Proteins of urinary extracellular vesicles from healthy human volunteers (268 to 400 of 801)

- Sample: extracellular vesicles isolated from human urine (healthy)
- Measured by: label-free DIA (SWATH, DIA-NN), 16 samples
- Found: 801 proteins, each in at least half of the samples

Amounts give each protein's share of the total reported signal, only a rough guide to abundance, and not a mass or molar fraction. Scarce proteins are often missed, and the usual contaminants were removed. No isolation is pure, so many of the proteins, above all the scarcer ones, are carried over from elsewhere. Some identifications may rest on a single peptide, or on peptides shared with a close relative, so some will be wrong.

- SERPINA6 (Corticosteroid-binding globulin) [P08185] | 100 ppm, known location: secreted
- IGKV3D-20 (Immunoglobulin kappa variable 3D-20) [A0A0C4DH25] | 100 ppm, detected in 14 of 16, known location: secreted and cell membrane
- RAB10 (Ras-related protein Rab-10) [P61026] | 100 ppm, detected in 15 of 16, known location: cytoplasmic vesicle membrane and Golgi
- RAB7A (Ras-related protein Rab-7a) [P51149] | 100 ppm, detected in 15 of 16, known location: cytoplasmic vesicle and phagosome membrane
- FABP5 (Fatty acid-binding protein 5) [Q01469] | 100 ppm, detected in 14 of 16, known location: cytoplasm and nucleus
- CPNE3 (Copine-3) [O75131] | 100 ppm, known location: nucleus and cytoplasm
- CHMP1A (Charged multivesicular body protein 1a) [Q9HD42] | 99 ppm, detected in 15 of 16, known location: cytoplasm and endosome membrane
- GSTP1 (Glutathione S-transferase P) [P09211] | 99 ppm, known location: cytoplasm and mitochondrion
- CTSA (Lysosomal protective protein) [P10619] | 99 ppm, detected in 15 of 16, known location: lysosome
- RAB11B (Ras-related protein Rab-11B) [Q15907] | 98 ppm, known location: recycling endosome membrane and cytoplasmic vesicle
- MIF (Macrophage migration inhibitory factor) [P14174] | 98 ppm, detected in 14 of 16, known location: secreted and cytoplasm
- PTPRJ (Receptor-type tyrosine-protein phosphatase eta) [Q12913] | 98 ppm, detected in 15 of 16, known location: cell membrane and cell projection
- EHD4 (EH domain-containing protein 4) [Q9H223] | 98 ppm, known location: early endosome membrane and recycling endosome membrane
- TUBA4A/TUBA1C (Tubulin alpha-4A chain) [P68366] | 97 ppm, detected in 15 of 16, known location: cytoplasm and cytoskeleton
- FBP1 (Fructose-1,6-bisphosphatase 1) [P09467] | 96 ppm, detected in 14 of 16
- AZU1 (Azurocidin) [P20160] | 96 ppm, detected in 9 of 16, known location: cytoplasmic granule membrane
- PGLYRP2 (N-acetylmuramoyl-L-alanine amidase) [Q96PD5] | 95 ppm, detected in 12 of 16, known location: secreted and membrane
- NPHS2 (Podocin) [Q9NP85] | 94 ppm, known location: cell membrane and endoplasmic reticulum
- B4GAT1 (Beta-1,4-glucuronyltransferase 1) [O43505] | 94 ppm, known location: Golgi
- PLAU (Urokinase-type plasminogen activator) [P00749] | 94 ppm, known location: secreted
- RHOA (Transforming protein RhoA) [P61586] | 93 ppm, detected in 15 of 16, known location: cell membrane and cytoplasm
- GNAI1 (Guanine nucleotide-binding protein G(i) subunit alpha-1) [P63096] | 93 ppm, detected in 13 of 16, known location: nucleus and cytoplasm
- MYO1C (Unconventional myosin-Ic) [O00159] | 93 ppm, known location: cytoplasm and nucleus
- PLG (Plasminogen) [P00747] | 92 ppm, detected in 13 of 16, known location: secreted
- SLC6A8 (Sodium- and chloride-dependent creatine transporter 1) [P48029] | 92 ppm, detected in 10 of 16, known location: cell membrane and apical cell membrane
- GNAI3 (Guanine nucleotide-binding protein G(i) subunit alpha-3) [P08754] | 92 ppm, detected in 13 of 16, known location: cytoplasm and cell membrane
- APOA1 (Apolipoprotein A-I) [P02647] | 91 ppm, known location: secreted
- GDI1/GDI2 (Rab GDP dissociation inhibitor alpha) [P31150] | 91 ppm, detected in 15 of 16, known location: cytoplasm and Golgi
- TRAP1 (Heat shock protein 75 kDa, mitochondrial) [Q12931] | 90 ppm, detected in 12 of 16, known location: mitochondrion
- FOLR1 (Folate receptor alpha) [P15328] | 90 ppm, known location: cell membrane and apical cell membrane
- C11orf54 (Ester hydrolase C11orf54) [Q9H0W9] | 89 ppm, detected in 12 of 16, known location: nucleus and cytoplasm
- IGLV1-47 (Immunoglobulin lambda variable 1-47) [P01700] | 89 ppm, detected in 13 of 16, known location: secreted and cell membrane
- EEF1A1/EEF1A1P5 (Elongation factor 1-alpha 1) [P68104] | 89 ppm, detected in 14 of 16, known location: cytoplasm and nucleus
- SOD3 (Extracellular superoxide dismutase [Cu-Zn]) [P08294] | 88 ppm, detected in 15 of 16, known location: secreted and extracellular space
- C4A/C4B (Complement C4-A) [P0C0L4] | 88 ppm, known location: secreted and synapse
- ACE (Angiotensin-converting enzyme) [P12821] | 88 ppm, detected in 14 of 16, known location: cell membrane and cytoplasm
- RALA/RALB (Ras-related protein Ral-A) [P11233] | 88 ppm, known location: cell membrane and cleavage furrow
- H3C1/H3-3A/H3-4/… (Histone H3.1) [P68431] | 87 ppm, detected in 9 of 16, known location: nucleus and chromosome
- EFEMP1 (EGF-containing fibulin-like extracellular matrix protein 1) [Q12805] | 85 ppm, detected in 15 of 16, known location: secreted and extracellular space
- CDC5L (Cell division cycle 5-like protein) [Q99459] | 85 ppm, detected in 12 of 16, known location: nucleus and cytoplasm
- SCARB2 (Lysosome membrane protein 2) [Q14108] | 84 ppm, detected in 15 of 16, known location: lysosome
- ABHD14B (Putative protein-lysine deacylase ABHD14B) [Q96IU4] | 84 ppm, detected in 14 of 16, known location: cytoplasm and nucleus
- EPS8 (Epidermal growth factor receptor kinase substrate 8) [Q12929] | 84 ppm, known location: cytoplasm and cell cortex
- PRDX1 (Peroxiredoxin-1) [Q06830] | 83 ppm, known location: cytoplasm and melanosome
- P0DOX5 (Immunoglobulin gamma-1 heavy chain) | 83 ppm, detected in 13 of 16, known location: secreted and cell membrane
- GPI (Glucose-6-phosphate isomerase) [P06744] | 82 ppm, known location: cytoplasm and secreted
- IDH1 (Isocitrate dehydrogenase [NADP] cytoplasmic) [O75874] | 81 ppm, detected in 15 of 16, known location: cytoplasm and cytosol
- RAB5C (Ras-related protein Rab-5C) [P51148] | 81 ppm, detected in 15 of 16, known location: cell membrane and early endosome membrane
- RBP4 (Retinol-binding protein 4) [P02753] | 81 ppm, detected in 11 of 16, known location: secreted
- TM7SF3 (Transmembrane 7 superfamily member 3) [Q9NS93] | 80 ppm, detected in 15 of 16, known location: cell membrane
- DDAH2 (Putative hydrolase DDAH2) [O95865] | 80 ppm, detected in 15 of 16, known location: cytoplasm and mitochondrion
- ATP6V1A (V-type proton ATPase catalytic subunit A) [P38606] | 80 ppm, detected in 15 of 16, known location: cytoplasm and cytosol
- PRSS8 (Prostasin) [Q16651] | 80 ppm, detected in 14 of 16, known location: cell membrane and secreted
- CEL (Bile salt-activated lipase) [P19835] | 79 ppm, detected in 12 of 16, known location: secreted
- SYPL1 (Synaptophysin-like protein 1) [Q16563] | 79 ppm, detected in 14 of 16, known location: cytoplasmic vesicle membrane and melanosome
- CPNE8/CPNE5 (Copine-8) [Q86YQ8] | 79 ppm
- HSP90AA1/HSP90AB1 (Heat shock protein HSP 90-alpha) [P07900] | 79 ppm, known location: nucleus and cytoplasm
- GUSB (Beta-glucuronidase) [P08236] | 77 ppm, detected in 15 of 16, known location: lysosome
- MITD1 (MIT domain-containing protein 1) [Q8WV92] | 77 ppm, detected in 15 of 16, known location: late endosome membrane and midbody
- ADH5 (Alcohol dehydrogenase class-3) [P11766] | 77 ppm, detected in 12 of 16, known location: cytoplasm
- COL6A3 (Collagen alpha-3(VI) chain) [P12111] | 77 ppm, detected in 14 of 16, known location: secreted and extracellular space
- IGHV3-23 (Immunoglobulin heavy variable 3-23) [P01764] | 77 ppm, detected in 14 of 16, known location: secreted and cell membrane
- CLIC1 (Chloride intracellular channel protein 1) [O00299] | 76 ppm, known location: nucleus and cytoplasm
- FTL (Ferritin light chain) [P02792] | 76 ppm, detected in 11 of 16, known location: cytoplasmic vesicle and autophagosome
- CAB39 (Calcium-binding protein 39) [Q9Y376] | 75 ppm, detected in 15 of 16, known location: cytoplasm
- CSPG4 (Chondroitin sulfate proteoglycan 4) [Q6UVK1] | 74 ppm, known location: cell membrane and apical cell membrane
- FAM151A (Protein FAM151A) [Q8WW52] | 74 ppm, detected in 13 of 16, known location: membrane
- AGT (Angiotensinogen) [P01019] | 74 ppm, detected in 15 of 16, known location: secreted
- BAIAP2 (BAR/IMD domain-containing adapter protein 2) [Q9UQB8] | 73 ppm, known location: cytoplasm and membrane
- SUSD2 (Sushi domain-containing protein 2) [Q9UGT4] | 72 ppm, detected in 14 of 16, known location: cell membrane
- PDZK1 (Na(+)/H(+) exchange regulatory cofactor NHE-RF3) [Q5T2W1] | 72 ppm, detected in 13 of 16, known location: membrane and cell membrane
- SERPINA7 (Thyroxine-binding globulin) [P05543] | 71 ppm, detected in 15 of 16, known location: secreted
- RECQL5 (ATP-dependent DNA helicase Q5) [O94762] | 71 ppm, detected in 10 of 16, known location: nucleus and nucleoplasm
- DCXR (L-xylulose reductase) [Q7Z4W1] | 71 ppm, detected in 13 of 16, known location: membrane
- ARRDC1 (Arrestin domain-containing protein 1) [Q8N5I2] | 70 ppm, detected in 15 of 16, known location: cell membrane
- FLOT2 (Flotillin-2) [Q14254] | 70 ppm, detected in 13 of 16, known location: cell membrane and membrane
- CHI3L1 (Chitinase-3-like protein 1) [P36222] | 69 ppm, detected in 13 of 16, known location: secreted and extracellular space
- TUBA1C (Tubulin alpha-1C chain) [Q9BQE3] | 69 ppm, known location: cytoplasm and cytoskeleton
- KIF12 (Kinesin-like protein KIF12) [Q96FN5] | 69 ppm, detected in 14 of 16, known location: cytoplasm and cytoskeleton
- CMBL (Carboxymethylenebutenolidase homolog) [Q96DG6] | 69 ppm, detected in 13 of 16, known location: cytoplasm and cytosol
- VPS35L (VPS35 endosomal protein-sorting factor-like) [Q7Z3J2] | 68 ppm, detected in 9 of 16, known location: membrane and endosome
- CEACAM5/CEACAM1/CEACAM8 (Cell adhesion molecule CEACAM5) [P06731] | 68 ppm, detected in 14 of 16, known location: cell membrane and apical cell membrane
- ARSF (Arylsulfatase F) [P54793] | 68 ppm, detected in 10 of 16, known location: secreted
- MELTF (Melanotransferrin) [P08582] | 68 ppm, detected in 11 of 16, known location: cell membrane
- ISLR (Immunoglobulin superfamily containing leucine-rich repeat protein) [O14498] | 67 ppm, detected in 15 of 16, known location: secreted
- IGKV1-5 (Immunoglobulin kappa variable 1-5) [P01602] | 67 ppm, detected in 11 of 16, known location: secreted and cell membrane
- IGKV3D-15 (Immunoglobulin kappa variable 3D-15) [A0A087WSY6] | 67 ppm, detected in 12 of 16, known location: secreted and cell membrane
- CSTB (Cystatin-B) [P04080] | 66 ppm, detected in 14 of 16, known location: cytoplasm and nucleus
- VPS28 (Vacuolar protein sorting-associated protein 28 homolog) [Q9UK41] | 65 ppm, detected in 15 of 16, known location: cell membrane and late endosome membrane
- ATP1A1 (Sodium/potassium-transporting ATPase subunit alpha-1) [P05023] | 65 ppm, detected in 13 of 16, known location: cell membrane and basolateral cell membrane
- HLA-B/HLA-A (HLA class I histocompatibility antigen, B alpha chain) [P01889] | 65 ppm, detected in 15 of 16, known location: cell membrane and endoplasmic reticulum
- BGN (Biglycan) [P21810] | 64 ppm, detected in 13 of 16, known location: secreted and extracellular space
- A2ML1 (Alpha-2-macroglobulin-like protein 1) [A8K2U0] | 64 ppm, detected in 10 of 16, known location: secreted
- FN1 (Fibronectin) [P02751] | 63 ppm, detected in 15 of 16, known location: secreted and extracellular space
- ARSA (Arylsulfatase A) [P15289] | 63 ppm, detected in 14 of 16, known location: endoplasmic reticulum and lysosome
- CRYL1 (Lambda-crystallin homolog) [Q9Y2S2] | 63 ppm, detected in 14 of 16, known location: cytoplasm
- CD55 (Complement decay-accelerating factor) [P08174] | 62 ppm, detected in 15 of 16, known location: cell membrane and secreted
- BBOX1 (Gamma-butyrobetaine dioxygenase) [O75936] | 62 ppm, detected in 12 of 16, known location: cytoplasm
- CALB1 (Calbindin) [P05937] | 62 ppm, detected in 15 of 16
- ATP6V1B1/ATP6V1B2 (V-type proton ATPase subunit B, kidney isoform) [P15313] | 61 ppm, detected in 14 of 16, known location: apical cell membrane and basolateral cell membrane
- CLDN4/CLDN3 (Claudin-4) [O14493] | 61 ppm, detected in 10 of 16, known location: cell junction and tight junction
- CKB (Creatine kinase B-type) [P12277] | 61 ppm, detected in 13 of 16, known location: cytoplasm and cytosol
- RAB3D/RAB3A/RAB3B/… (Ras-related protein Rab-3D) [O95716] | 60 ppm, detected in 14 of 16, known location: cell membrane
- IGHV1-69D/IGHV1-3/IGHV1-69/… (Immunoglobulin heavy variable 1-69D) [A0A0B4J2H0] | 60 ppm, detected in 13 of 16, known location: secreted and cell membrane
- ATP1B1 (Sodium/potassium-transporting ATPase subunit beta-1) [P05026] | 60 ppm, detected in 12 of 16, known location: cell membrane and apical cell membrane
- MUC4 (Mucin-4) [Q99102] | 60 ppm, detected in 8 of 16, known location: cell membrane and secreted
- SRI (Sorcin) [P30626] | 60 ppm, detected in 12 of 16, known location: cytoplasm and sarcoplasmic reticulum membrane
- ANGPTL2 (Angiopoietin-related protein 2) [Q9UKU9] | 60 ppm, detected in 13 of 16, known location: secreted
- P0DOX2 (Immunoglobulin alpha-2 heavy chain) | 59 ppm, detected in 12 of 16, known location: secreted and cell membrane
- ANXA6 (Annexin A6) [P08133] | 59 ppm, detected in 14 of 16, known location: cytoplasm and melanosome
- ACOT4 (Peroxisomal succinyl-coenzyme A thioesterase) [Q8N9L9] | 59 ppm, detected in 11 of 16, known location: peroxisome
- AOC1 (Diamine oxidase [copper-containing]) [P19801] | 59 ppm, detected in 13 of 16, known location: secreted and extracellular space
- TSPAN3 (Tetraspanin-3) [O60637] | 58 ppm, detected in 12 of 16, known location: membrane
- IGHV3-7 (Immunoglobulin heavy variable 3-7) [P01780] | 57 ppm, detected in 14 of 16, known location: secreted and cell membrane
- CFB (Complement factor B) [P00751] | 56 ppm, detected in 14 of 16, known location: secreted and cell surface
- PTTG1IP (Pituitary tumor-transforming gene 1 protein-interacting protein) [P53801] | 56 ppm, detected in 11 of 16, known location: membrane and cytoplasm
- DSP (Desmoplakin) [P15924] | 56 ppm, detected in 14 of 16, known location: cell junction and desmosome
- CD2AP (CD2-associated protein) [Q9Y5K6] | 56 ppm, detected in 11 of 16, known location: cytoplasm and cytoskeleton
- NHERF1 (Na(+)/H(+) exchange regulatory cofactor NHE-RF1) [O14745] | 56 ppm, detected in 14 of 16, known location: cytoplasm and apical cell membrane
- VCAM1 (Vascular cell adhesion protein 1) [P19320] | 55 ppm, detected in 11 of 16, known location: cell membrane and secreted
- DDAH1/DDAH2 (N(G),N(G)-dimethylarginine dimethylaminohydrolase 1) [O94760] | 55 ppm, detected in 14 of 16
- ALDH1L1 (Cytosolic 10-formyltetrahydrofolate dehydrogenase) [O75891] | 55 ppm, detected in 12 of 16, known location: cytoplasm and cytosol
- CAPZA2/CAPZA1 (F-actin-capping protein subunit alpha-2) [P47755] | 55 ppm, detected in 14 of 16
- FGG (Fibrinogen gamma chain) [P02679] | 55 ppm, detected in 14 of 16, known location: secreted
- CA4 (Carbonic anhydrase 4) [P22748] | 54 ppm, detected in 14 of 16, known location: cell membrane
- ALDH1A1 (Aldehyde dehydrogenase 1A1) [P00352] | 54 ppm, detected in 14 of 16, known location: cytoplasm and cytosol
- MED23 (Mediator of RNA polymerase II transcription subunit 23) [Q9ULK4] | 54 ppm, detected in 11 of 16, known location: nucleus
- SLURP1 (Secreted Ly-6/uPAR-related protein 1) [P55000] | 54 ppm, detected in 14 of 16, known location: secreted
- SERPINA4 (Kallistatin) [P29622] | 54 ppm, known location: secreted
- SLC5A12 (Sodium-coupled monocarboxylate transporter 2) [Q1EHB4] | 53 ppm, detected in 11 of 16, known location: apical cell membrane
- MAN2A1 (Alpha-mannosidase 2) [Q16706] | 53 ppm, detected in 12 of 16, known location: Golgi
- RAB21 (Ras-related protein Rab-21) [Q9UL25] | 53 ppm, detected in 11 of 16, known location: endoplasmic reticulum and Golgi
- KRT7 (Keratin, type II cytoskeletal 7) [P08729] | 53 ppm, detected in 8 of 16, known location: cytoplasm